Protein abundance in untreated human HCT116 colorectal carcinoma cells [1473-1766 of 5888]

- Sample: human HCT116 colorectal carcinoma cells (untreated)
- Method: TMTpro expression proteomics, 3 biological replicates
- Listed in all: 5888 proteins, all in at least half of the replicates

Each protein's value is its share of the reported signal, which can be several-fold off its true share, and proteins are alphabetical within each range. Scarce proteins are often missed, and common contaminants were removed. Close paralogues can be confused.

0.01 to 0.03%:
Symbol	Protein id	Name
ABHD14B	Q96IU4	Putative protein-lysine deacylase ABHD14B
ABLIM1	O14639	Actin-binding LIM protein 1
ABRAXAS2	Q15018	BRISC complex subunit Abraxas 2
ACAD9	Q9H845	Complex I assembly factor ACAD9, mitochondrial
ACADSB	P45954	Short/branched chain specific acyl-CoA dehydrogenase, mitochondrial
ACTBL2	Q562R1	Beta-actin-like protein 2
ACTR10	Q9NZ32	Actin-related protein 10
ACYP1	P07311	Acylphosphatase-1
ADA	P00813	Adenosine deaminase
ADAR	P55265	Double-stranded RNA-specific adenosine deaminase
ADISSP	Q9GZN8	Adipose-secreted signaling protein
AGL	P35573	Glycogen debranching enzyme
AHCTF1	Q8WYP5	Protein ELYS
AIMP1	Q12904	Aminoacyl tRNA synthase complex-interacting multifunctional protein 1
AK4	P27144	Adenylate kinase 4, mitochondrial
AKT1S1	Q96B36	Proline-rich AKT1 substrate 1
ANAPC7	Q9UJX3	Anaphase-promoting complex subunit 7
ANKMY2	Q8IV38	Ankyrin repeat and MYND domain-containing protein 2
AP1G1	O43747	AP-1 complex subunit gamma-1
AP3D1	O14617	AP-3 complex subunit delta-1
ARHGAP1	Q07960	Rho GTPase-activating protein 1
ARL6IP4	Q66PJ3	ADP-ribosylation factor-like protein 6-interacting protein 4
ASS1	P00966	Argininosuccinate synthase
ATP2A2	P16615	Sarcoplasmic/endoplasmic reticulum calcium ATPase 2
ATP5F1D	P30049	ATP synthase F(1) complex subunit delta, mitochondrial
ATP5IF1	Q9UII2	ATPase inhibitor, mitochondrial
ATP6V1D	Q9Y5K8	V-type proton ATPase subunit D
ATP6V1F	Q16864	V-type proton ATPase subunit F
ATP6V1G1	O75348	V-type proton ATPase subunit G 1
BIN1	O00499	Myc box-dependent-interacting protein 1
BRIX1	Q8TDN6	Ribosome biogenesis protein BRX1 homolog
BSG	P35613	Basigin
C11orf54	Q9H0W9	Ester hydrolase C11orf54
C11orf98	E9PRG8	Uncharacterized protein C11orf98
C5orf22	Q49AR2	UPF0489 protein C5orf22
CAMK2D	Q13557	Calcium/calmodulin-dependent protein kinase type II subunit delta
CANX	P27824	Calnexin
CARHSP1	Q9Y2V2	Calcium-regulated heat-stable protein 1
CARMIL1	Q5VZK9	F-actin-uncapping protein LRRC16A
CAV1	Q03135	Caveolin-1
CCDC25	Q86WR0	Coiled-coil domain-containing protein 25
CCDC9	Q9Y3X0	Coiled-coil domain-containing protein 9
CCNA2	P20248	Cyclin-A2
CDC27	P30260	Cell division cycle protein 27 homolog
CFAP20	Q9Y6A4	Cilia- and flagella-associated protein 20
CHCHD3	Q9NX63	MICOS complex subunit MIC19
CKAP5	Q14008	Cytoskeleton-associated protein 5
CKS1B	P61024	Cyclin-dependent kinases regulatory subunit 1
CNOT3	O75175	CCR4-NOT transcription complex subunit 3
COPE	O14579	Coatomer subunit epsilon
COPZ1	P61923	Coatomer subunit zeta-1
CREBBP	Q92793	CREB-binding protein
CSTB	P04080	Cystatin-B
CTNND1	O60716	Catenin delta-1
CTSC	P53634	Dipeptidyl peptidase 1
CTSZ	Q9UBR2	Cathepsin Z
CUTA	O60888	Protein CutA
CUTC	Q9NTM9	Copper homeostasis protein cutC homolog
CWC15	Q9P013	Spliceosome-associated protein CWC15 homolog
DCTN1	Q14203	Dynactin subunit 1
DCUN1D1	Q96GG9	DCN1-like protein 1
DDI2	Q5TDH0	Protein DDI1 homolog 2
DDX18	Q9NVP1	ATP-dependent RNA helicase DDX18
DDX23	Q9BUQ8	Probable ATP-dependent RNA helicase DDX23
DDX24	Q9GZR7	ATP-dependent RNA helicase DDX24
DERA	Q9Y315	Deoxyribose-phosphate aldolase
DHX16	O60231	Pre-mRNA-splicing factor ATP-dependent RNA helicase DHX16
DLGAP5	Q15398	Disks large-associated protein 5
DNAJA4	Q8WW22	DnaJ homolog subfamily A member 4
DNAJC9	Q8WXX5	DnaJ homolog subfamily C member 9
DNPH1	O43598	5-hydroxymethyl-dUMP N-hydrolase
DNTTIP2	Q5QJE6	Deoxynucleotidyltransferase terminal-interacting protein 2
DYNLL2	Q96FJ2	Dynein light chain 2, cytoplasmic
DYNLRB1	Q9NP97	Dynein light chain roadblock-type 1
EIF1AD	Q8N9N8	Probable RNA-binding protein EIF1AD
ELP4	Q96EB1	Elongator complex protein 4
EML2	O95834	Echinoderm microtubule-associated protein-like 2
ENOPH1	Q9UHY7	Enolase-phosphatase E1
EPS8L2	Q9H6S3	Epidermal growth factor receptor kinase substrate 8-like protein 2
ERC1	Q8IUD2	ELKS/Rab6-interacting/CAST family member 1
FAM98B	Q52LJ0	Protein FAM98B
FBL	P22087	rRNA 2'-O-methyltransferase fibrillarin
FBXO2	Q9UK22	F-box only protein 2
FERMT2	Q96AC1	Fermitin family homolog 2
FHL3	Q13643	Four and a half LIM domains protein 3
FKBP2	P26885	Peptidyl-prolyl cis-trans isomerase FKBP2
FKBP5	Q13451	Peptidyl-prolyl cis-trans isomerase FKBP5
FLII	Q13045	Protein flightless-1 homolog
GAR1	Q9NY12	H/ACA ribonucleoprotein complex subunit 1
GBE1	Q04446	1,4-alpha-glucan-branching enzyme
GIGYF2	Q6Y7W6	GRB10-interacting GYF protein 2
GMPR	P36959	GMP reductase 1
GNPDA2	Q8TDQ7	Glucosamine-6-phosphate deaminase 2
GPX1	P07203	Glutathione peroxidase 1
GRSF1	Q12849	G-rich sequence factor 1
GSK3A	P49840	Glycogen synthase kinase-3 alpha
GSTT2B	P0CG30	Glutathione S-transferase theta-2B
GTF2A1	P52655	Transcription initiation factor IIA subunit 1
GTF2I	P78347	General transcription factor II-I
GTPBP4	Q9BZE4	GTP-binding protein 4
H1-10	Q92522	Histone H1.10
HEXA	P06865	Beta-hexosaminidase subunit alpha
HIF1AN	Q9NWT6	Hypoxia-inducible factor 1-alpha inhibitor
HMGN3	Q15651	High mobility group nucleosome-binding domain-containing protein 3
HMGN5	P82970	High mobility group nucleosome-binding domain-containing protein 5
HNRNPUL1	Q9BUJ2	Heterogeneous nuclear ribonucleoprotein U-like protein 1
HOOK1	Q9UJC3	Protein Hook homolog 1
HPCAL1	P37235	Hippocalcin-like protein 1
HUWE1	Q7Z6Z7	E3 ubiquitin-protein ligase HUWE1
IFT25	Q9Y547	Intraflagellar transport protein 25 homolog
IK	Q13123	Protein Red
IMPDH1	P20839	Inosine-5'-monophosphate dehydrogenase 1
INTS9	Q9NV88	Integrator complex subunit 9
IPO9	Q96P70	Importin-9
ITGB4	P16144	Integrin beta-4
KIAA1143	Q96AT1	Uncharacterized protein KIAA1143
KPNA3	O00505	Importin subunit alpha-4
LHPP	Q9H008	Phospholysine phosphohistidine inorganic pyrophosphate phosphatase
LRRC59	Q96AG4	Leucine-rich repeat-containing protein 59
LSM3	P62310	U6 snRNA-associated Sm-like protein LSm3
LSM8	O95777	U6 snRNA-associated Sm-like protein LSm8
MACROH2A1	O75367	Core histone macro-H2A.1
MAP4K4	O95819	Mitogen-activated protein kinase kinase kinase kinase 4
MARS1	P56192	Methionine--tRNA ligase, cytoplasmic
MATR3	P43243	Matrin-3
MBNL1	Q9NR56	Muscleblind-like protein 1
MCCC2	Q9HCC0	Methylcrotonoyl-CoA carboxylase beta chain, mitochondrial
MIA3	Q5JRA6	Transport and Golgi organization protein 1 homolog
MINPP1	Q9UNW1	Multiple inositol polyphosphate phosphatase 1
MMUT	P22033	Methylmalonyl-CoA mutase, mitochondrial
MRPL12	P52815	Large ribosomal subunit protein bL12m
MRRF	Q96E11	Ribosome-recycling factor, mitochondrial
MSH2	P43246	DNA mismatch repair protein Msh2
MTA1	Q13330	Metastasis-associated protein MTA1
MYH14	Q7Z406	Myosin-14
MYO1B	O43795	Unconventional myosin-Ib
NAA20	P61599	N-alpha-acetyltransferase 20
NAPG	Q99747	Gamma-soluble NSF attachment protein
NAT10	Q9H0A0	RNA cytidine acetyltransferase
NCKAP1	Q9Y2A7	Nck-associated protein 1
NDRG1	Q92597	Protein NDRG1
NDUFAB1	O14561	Acyl carrier protein, mitochondrial
NDUFS1	P28331	NADH-ubiquinone oxidoreductase 75 kDa subunit, mitochondrial
NEDD1	Q8NHV4	Protein NEDD1
NEDD8	Q15843	Ubiquitin-like protein NEDD8
NELFE	P18615	Negative elongation factor E
NENF	Q9UMX5	Neudesin
NIPSNAP2	O75323	Protein NipSnap homolog 2
NOL3	O60936	Nucleolar protein 3
NOL7	Q9UMY1	U3 small nucleolar RNA-associated protein NOL7
NOP56	O00567	Nucleolar protein 56
NOP58	Q9Y2X3	Nucleolar protein 58
NOSIP	Q9Y314	Nitric oxide synthase-interacting protein
NRAS	P01111	GTPase NRas
NSRP1	Q9H0G5	Nuclear speckle splicing regulatory protein 1
NUDT3	O95989	Diphosphoinositol polyphosphate phosphohydrolase 1
NUDT9	Q9BW91	ADP-ribose pyrophosphatase, mitochondrial
NUP133	Q8WUM0	Nuclear pore complex protein Nup133
NUP155	O75694	Nuclear pore complex protein Nup155
NUP205	Q92621	Nuclear pore complex protein Nup205
NUP62	P37198	Nuclear pore glycoprotein p62
OCLN	Q16625	Occludin
OTUB1	Q96FW1	Ubiquitin thioesterase OTUB1
OXSM	Q9NWU1	3-oxoacyl-[acyl-carrier-protein] synthase, mitochondrial
P4HA1	P13674	Prolyl 4-hydroxylase subunit alpha-1
PAAF1	Q9BRP4	Proteasomal ATPase-associated factor 1
PAIP1	Q9H074	Polyadenylate-binding protein-interacting protein 1
PAPSS2	O95340	Bifunctional 3'-phosphoadenosine 5'-phosphosulfate synthase 2
PBK	Q96KB5	Lymphokine-activated killer T-cell-originated protein kinase
PCK2	Q16822	Phosphoenolpyruvate carboxykinase [GTP], mitochondrial
PDE12	Q6L8Q7	2',5'-phosphodiesterase 12
PDHA1	P08559	Pyruvate dehydrogenase E1 component subunit alpha, somatic form, mitochondrial
PDHB	P11177	Pyruvate dehydrogenase E1 component subunit beta, mitochondrial
PDHX	O00330	Pyruvate dehydrogenase protein X component, mitochondrial
PDS5A	Q29RF7	Sister chromatid cohesion protein PDS5 homolog A
PDXP	Q96GD0	Chronophin
PFAS	O15067	Phosphoribosylformylglycinamidine synthase
PFDN1	O60925	Prefoldin subunit 1
PHF3	Q92576	PHD finger protein 3
PIN1	Q13526	Peptidyl-prolyl cis-trans isomerase NIMA-interacting 1
PIN4	Q9Y237	Peptidyl-prolyl cis-trans isomerase NIMA-interacting 4
PLAA	Q9Y263	Phospholipase A-2-activating protein
PLOD3	O60568	Multifunctional procollagen lysine hydroxylase and glycosyltransferase LH3
PLPBP	O94903	Pyridoxal phosphate homeostasis protein
PNISR	Q8TF01	Arginine/serine-rich protein PNISR
POLR2C	P19387	DNA-directed RNA polymerase II subunit RPB3
POTEJ	P0CG39	POTE ankyrin domain family member J
PPM1B	O75688	Protein phosphatase 1B
PPP1R18	Q6NYC8	Phostensin
PPP6R1	Q9UPN7	Serine/threonine-protein phosphatase 6 regulatory subunit 1
PREPL	Q4J6C6	Prolyl endopeptidase-like
PRPF40A	O75400	Pre-mRNA-processing factor 40 homolog A
PSAP	P07602	Prosaposin
PSME4	Q14997	Proteasome activator complex subunit 4
PSMF1	Q92530	Proteasome inhibitor PI31 subunit
PSMG3	Q9BT73	Proteasome assembly chaperone 3
PTGR1	Q14914	Prostaglandin reductase 1
PYM1	Q9BRP8	Partner of Y14 and mago
QARS1	P47897	Glutamine--tRNA ligase
QDPR	P09417	Dihydropteridine reductase
QTRT1	Q9BXR0	Queuine tRNA-ribosyltransferase catalytic subunit 1
QTRT2	Q9H974	Queuine tRNA-ribosyltransferase accessory subunit 2
RAB13	P51153	Ras-related protein Rab-13
RAB21	Q9UL25	Ras-related protein Rab-21
RAE1	P78406	mRNA export factor RAE1
RBM10	P98175	RNA-binding protein 10
RBM12	Q9NTZ6	RNA-binding protein 12
RCC1	P18754	Regulator of chromosome condensation
RFC5	P40937	Replication factor C subunit 5
RFK	Q969G6	Riboflavin kinase
RIOK1	Q9BRS2	Serine/threonine-protein kinase RIO1
RNF40	O75150	E3 ubiquitin-protein ligase BRE1B
RNPEP	Q9H4A4	Aminopeptidase B
ROCK1	Q13464	Rho-associated protein kinase 1
RPA2	P15927	Replication protein A 32 kDa subunit
RPA3	P35244	Replication protein A 14 kDa subunit
RPN1	P04843	Dolichyl-diphosphooligosaccharide--protein glycosyltransferase subunit 1
RPS27	P42677	Small ribosomal subunit protein eS27
RRAGC	Q9HB90	Ras-related GTP-binding protein C
RRAS	P10301	Ras-related protein R-Ras
RRM2B	Q7LG56	Ribonucleoside-diphosphate reductase subunit M2 B
RSU1	Q15404	Ras suppressor protein 1
RTCA	O00442	RNA 3'-terminal phosphate cyclase
RTF2	Q9BY42	Replication termination factor 2
RTN4	Q9NQC3	Reticulon-4
S100A10	P60903	Protein S100-A10
S100A13	Q99584	Protein S100-A13
SAAL1	Q96ER3	Protein SAAL1
SAMHD1	Q9Y3Z3	Deoxynucleoside triphosphate triphosphohydrolase SAMHD1
SCP2	P22307	Sterol carrier protein 2
SDF4	Q9BRK5	45 kDa calcium-binding protein
SEPTIN10	Q9P0V9	Septin-10
SF3A2	Q15428	Splicing factor 3A subunit 2
SF3B4	Q15427	Splicing factor 3B subunit 4
SH3BGRL	O75368	Adapter SH3BGRL
SIAE	Q9HAT2	Sialate O-acetylesterase
SLK	Q9H2G2	STE20-like serine/threonine-protein kinase
SMAD4	Q13485	Mothers against decapentaplegic homolog 4
SMARCA5	O60264	SWI/SNF-related matrix-associated actin-dependent regulator of chromatin subfamily A member 5
SMC2	O95347	Structural maintenance of chromosomes protein 2
SNAP29	O95721	Synaptosomal-associated protein 29
SNRNP40	Q96DI7	U5 small nuclear ribonucleoprotein 40 kDa protein
SNX1	Q13596	Sorting nexin-1
SNX3	O60493	Sorting nexin-3
SPAG7	O75391	Sperm-associated antigen 7
SQSTM1	Q13501	Sequestosome-1
SRP54	P61011	Signal recognition particle subunit SRP54
SRSF5	Q13243	Serine/arginine-rich splicing factor 5
SRSF7	Q16629	Serine/arginine-rich splicing factor 7
STAM	Q92783	Signal transducing adapter molecule 1
STK3	Q13188	Serine/threonine-protein kinase 3
STRN	O43815	Striatin
STRN3	Q13033	Striatin-3
SUCLA2	Q9P2R7	Succinate--CoA ligase [ADP-forming] subunit beta, mitochondrial
SUMO1	P63165	Small ubiquitin-related modifier 1
SUOX	P51687	Sulfite oxidase, mitochondrial
TBL3	Q12788	Transducin beta-like protein 3
THYN1	Q9P016	Thymocyte nuclear protein 1
TMF1	P82094	TATA element modulatory factor
TRAFD1	O14545	TRAF-type zinc finger domain-containing protein 1
TRIP11	Q15643	Thyroid receptor-interacting protein 11
TRIP12	Q14669	E3 ubiquitin-protein ligase TRIP12
TRMT61A	Q96FX7	tRNA (adenine(58)-N(1))-methyltransferase catalytic subunit TRMT61A
TSG101	Q99816	Tumor susceptibility gene 101 protein
TSR1	Q2NL82	Pre-rRNA-processing protein TSR1 homolog
TUBG1	P23258	Tubulin gamma-1 chain
TXNRD2	Q9NNW7	Thioredoxin reductase 2, mitochondrial
TYMP	P19971	Thymidine phosphorylase
U2SURP	O15042	U2 snRNP-associated SURP motif-containing protein
UBE2D3	P61077	Ubiquitin-conjugating enzyme E2 D3
UBFD1	O14562	Ubiquitin domain-containing protein UBFD1
UBQLN4	Q9NRR5	Ubiquilin-4
UQCRFS1	P47985	Cytochrome b-c1 complex subunit Rieske, mitochondrial
USP39	Q53GS9	Ubiquitin carboxyl-terminal hydrolase 39
VAC14	Q08AM6	Protein VAC14 homolog
VASP	P50552	Vasodilator-stimulated phosphoprotein
VDAC2	P45880	Non-selective voltage-gated ion channel VDAC2
VPS25	Q9BRG1	Vacuolar protein-sorting-associated protein 25
VTA1	Q9NP79	Vacuolar protein sorting-associated protein VTA1 homolog
WASHC2C	Q9Y4E1	WASH complex subunit 2C
WBP4	O75554	WW domain-binding protein 4
WDHD1	O75717	WD repeat and HMG-box DNA-binding protein 1
WDR4	P57081	tRNA (guanine-N(7)-)-methyltransferase non-catalytic subunit WDR4
WDR73	Q6P4I2	Integrator complex assembly factor WDR73
XPO4	Q9C0E2	Exportin-4
YAP1	P46937	Transcriptional coactivator YAP1
YJU2	Q9BW85	Splicing factor YJU2
YKT6	O15498	Synaptobrevin homolog YKT6
YTHDF3	Q7Z739	YTH domain-containing family protein 3
ZC3H14	Q6PJT7	Zinc finger CCCH domain-containing protein 14
ZC3H4	Q9UPT8	Zinc finger CCCH domain-containing protein 4
ZNF207	O43670	BUB3-interacting and GLEBS motif-containing protein ZNF207
ZNF638	Q14966	Zinc finger protein 638
ZNF706	Q9Y5V0	Zinc finger protein 706